Human HEK293T lysate proteins captured by an EGFR C-terminal proline-rich tail peptide versus a leucine-substituted control

Proline-rich motifs (PRMs) in the cytoplasmic tails of receptor tyrosine kinases can recruit SH3- and WW-domain proteins without the receptor being activated or phosphorylated. A biotinylated synthetic peptide spanning a tyrosine-free, PRM-containing stretch of the EGFR C-terminal tail was bound to streptavidin beads and incubated with lysate from HEK293T cells grown in serum; the study's HEK293T line stably expresses FGFR2. The control peptide has the PRM prolines replaced by leucines, which stops it forming the polyproline II helix that these domains recognise.

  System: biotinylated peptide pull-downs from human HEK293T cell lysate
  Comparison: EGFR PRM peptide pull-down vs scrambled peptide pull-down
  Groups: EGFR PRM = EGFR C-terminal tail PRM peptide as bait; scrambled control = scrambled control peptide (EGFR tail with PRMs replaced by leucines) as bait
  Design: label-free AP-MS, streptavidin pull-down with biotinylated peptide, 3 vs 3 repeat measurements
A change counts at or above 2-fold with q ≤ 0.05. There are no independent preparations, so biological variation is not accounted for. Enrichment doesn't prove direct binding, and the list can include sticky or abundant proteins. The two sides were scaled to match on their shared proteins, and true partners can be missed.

Of 645 proteins compared, 11 were enriched.

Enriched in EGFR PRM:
  CDK5RAP2 CDK5 regulatory subunit-associated protein 2: 9.6-fold, 3/3 agree
  MYO5A Unconventional myosin-Va: 7.7-fold, 3/3 agree
  ITPR3 Inositol 1,4,5-trisphosphate-gated calcium channel ITPR3: 5.3-fold, 3/3 agree
  FLNB Filamin-B: 3.6-fold, 3/3 agree
  MKI67 Proliferation marker protein Ki-67: 3.6-fold, 3/3 agree
  PTPN13 Tyrosine-protein phosphatase non-receptor type 13: 3-fold, 3/3 agree
  MYO1E Unconventional myosin-Ie: 2.7-fold, 3/3 agree
  SPTBN2 Spectrin beta chain, non-erythrocytic 2: 2.1-fold, 3/3 agree
  FLNA Filamin-A: 2-fold, 3/3 agree

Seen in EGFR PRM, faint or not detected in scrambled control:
  TBC1D31 TBC1 domain family member 31: 3/3 replicates
  FAM184B Protein FAM184B: 3/3 replicates

Proteins enriched on the EGFR PRM peptide include the unconventional myosins MYO5A and MYO1E (the latter carries an SH3 domain), filamins A and B, non-erythroid beta-spectrin SPTBN2, the phosphatase PTPN13 and the centrosomal protein CDK5RAP2. A peptide pull-down from lysate shows what can bind the motif in vitro. Large cytoskeletal assemblies may be captured indirectly, so not every enriched protein is a direct binder or a partner of the receptor in cells.